## Arabidopsis thaliana EM6, Em-like protein GEA6

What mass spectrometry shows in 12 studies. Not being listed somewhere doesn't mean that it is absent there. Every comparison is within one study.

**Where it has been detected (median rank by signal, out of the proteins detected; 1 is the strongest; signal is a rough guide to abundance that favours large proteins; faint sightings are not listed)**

* dry seed: no. 23 of 2800 (1 study)
* seed: no. 45 of 1400 (3 studies, 15 to 310)
* seedling: no. 1600 of 4000 (5 studies, 640 to 2900)
* leaf: no. 1800 of 3700 (1 study)

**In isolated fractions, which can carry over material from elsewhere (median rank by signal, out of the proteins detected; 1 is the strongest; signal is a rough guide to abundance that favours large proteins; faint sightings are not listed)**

* seed, heat-stable proteome: no. 10 of 250 (1 study)
* seed, polysomes: no. 94 of 5300 (1 study)
* seed, monosomes: no. 130 of 6300 (1 study)
* germinating seed, heat-stable proteome: no. 38 of 490 (1 study)

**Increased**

* seeds of Arabidopsis thaliana accession Cvi-0 vs seeds of Arabidopsis thaliana accession Col-0 | Cvi-0 vs Col-0, imbibed seeds, monosomal fraction | 3.3x (n=3)
* seeds of Arabidopsis thaliana accession Cvi-0 vs seeds of Arabidopsis thaliana accession Col-0 | Cvi-0 vs Col-0, imbibed seeds, polysomal fraction | 19x (n=3)
* rof1 rof2 double mutant Arabidopsis thaliana seedlings vs wild-type Arabidopsis thaliana seedlings | rof1 rof2 double mutant vs wild type, both at 22 °C | 8.9x (n=3)

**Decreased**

* dry seeds of Arabidopsis thaliana | YFP-AFP2 overexpression vs Col-0 wild type | 3.7x (n=3)
* dry seeds of Arabidopsis thaliana | YFP-AFP2 overexpression vs dwa1 dwa2 double mutant, both in dwa1 dwa2 background | 3.6x (n=3)
* seeds of Arabidopsis thaliana Col-0 | 26 h vs 6 h after imbibition | 2x (n=3)
* seeds of Arabidopsis thaliana Col-0 | 48 h vs 26 h after imbibition | 8.4x (n=3)
* seeds of Arabidopsis thaliana Col-0 | 72 h vs 48 h after imbibition | 19x (n=3)
* seeds of Arabidopsis thaliana accession Col-0 | imbibed (48 h) vs after-ripened seeds, monosomal fraction | 10x (n=3)
* seeds of Arabidopsis thaliana accession Col-0 | imbibed (48 h) vs freshly harvested seeds, polysomal fraction | 25x (n=3)
* whole seedlings of Arabidopsis thaliana Col-0 grown 3 days in the dark | 24 h white light vs 0 h (etiolated) | 2.8x (n=3)
* whole seedlings of Arabidopsis thaliana Col-0 grown 3 days in the dark | 48 h white light vs 0 h (etiolated) | 4.9x (n=3)
* whole seedlings of Arabidopsis thaliana Col-0 grown 3 days in the dark | 72 h white light vs 0 h (etiolated) | 7.2x (n=3)
* 3-day-old Arabidopsis thaliana seedlings | bpg2 mutant with heterozygous uS10c deletion vs wild type | 3.5x (n=3)
* 8-day-old dark-grown seedlings of Arabidopsis thaliana | lon1-1 mutant vs wild type Col-0 | 1.9x (n=3)